Pom121 Nuclear envelope pore membrane protein POM 121, Rattus norvegicus

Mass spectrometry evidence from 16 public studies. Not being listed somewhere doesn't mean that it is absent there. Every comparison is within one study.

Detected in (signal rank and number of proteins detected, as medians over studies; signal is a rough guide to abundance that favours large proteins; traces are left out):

INS-1 cells; no. 1900 of 5000 (1 study)
INS-1 832/13 cells; no. 1700 of 3200 (1 study)
Sertoli cells; no. 2200 of 4400 (1 study)
heart primordium; no. 3200 of 7200 (1 study)
primitive heart tube; no. 3400 of 7100 (1 study)
lateral septum; no. 2600 of 3800 (1 study)
INS-1E cells; no. 4400 of 10000 (1 study)
neurointermediate lobe of pituitary; no. 4000 of 7400 (2 studies, 3600 to 4500)
kidney tubules; no. 3700 of 5900 (1 study)
bone marrow mesenchymal stromal cells; no. 4100 of 7300 (1 study)
glomerulus; no. 3800 of 6200 (1 study)
NR8383 cells; no. 3800 of 6000 (1 study)
frontal cortex; no. 4100 of 6700 (1 study)
heart; no. 4400 of 6500 (2 studies, 4100 to 4700)

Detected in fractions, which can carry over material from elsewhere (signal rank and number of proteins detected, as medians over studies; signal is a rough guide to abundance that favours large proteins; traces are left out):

INS-1E cells, nucleus; no. 930 of 9300 (1 study)
L6 myoblasts, membranes; no. 1700 of 6200 (1 study)

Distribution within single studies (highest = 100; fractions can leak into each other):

fractions of INS-1E cells: nucleus 100, whole 7, membranes 4, cytoplasm 3

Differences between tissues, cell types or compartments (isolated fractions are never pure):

Rattus norvegicus INS-1E cells; cytoplasm vs total lysate: 3.8× lower (n=3)
Rattus norvegicus INS-1E cells; membrane fraction vs total lysate: 2.2× lower (n=3)
Rattus norvegicus INS-1E cells; nucleus vs total lysate: 13× higher (n=3)

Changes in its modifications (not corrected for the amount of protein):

S367 phosphorylation (P52591): differentiated rat L6 myotubes; hyperosmotic stress vs untreated: 1.7× higher (n=3)